== IMO32 – Probable alcohol acetyltransferase in Saccharomyces cerevisiae [P53219] ==

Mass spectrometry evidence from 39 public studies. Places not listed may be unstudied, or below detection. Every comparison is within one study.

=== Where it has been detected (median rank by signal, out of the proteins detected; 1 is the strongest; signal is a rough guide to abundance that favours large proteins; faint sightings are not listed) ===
cultured cells; no. 1800 of 3800 (33 studies, middle half 1400 to 2300)

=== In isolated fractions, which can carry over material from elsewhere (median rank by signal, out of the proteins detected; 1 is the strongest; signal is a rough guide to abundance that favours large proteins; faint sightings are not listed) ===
cultured cells, mitochondria; no. 300 of 2100 (4 studies, 200 to 1200)

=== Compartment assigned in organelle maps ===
mitochondrion; yeast cells

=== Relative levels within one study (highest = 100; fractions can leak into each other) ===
fractions of cultured cells: 3,000 g pellet 100, 1,000 g pellet 81, 6,000 g pellet 27

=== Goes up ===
tunicamycin (4 h) vs untreated, in wild-type Saccharomyces cerevisiae cells grown in SCD medium: 1.6× (n=4)
Zeocin vs untreated, in wild-type cells, in chromatin fraction of alpha-factor G1-arrested Saccharomyces cerevisiae cells: 1.4× (n=3)
UPF3 deletion vs wild type, in Saccharomyces cerevisiae cells: 1.8× (n=4)
rrp6 deletion vs wild type, both naive, in Saccharomyces cerevisiae BY4741 rrp6 deletion cells vs Saccharomyces cerevisiae BY4741 wild-type cells: 1.5× (n=4)
oleate vs glucose as carbon source, in whole cells of Saccharomyces cerevisiae strain BY4741: 1.6× (n=4)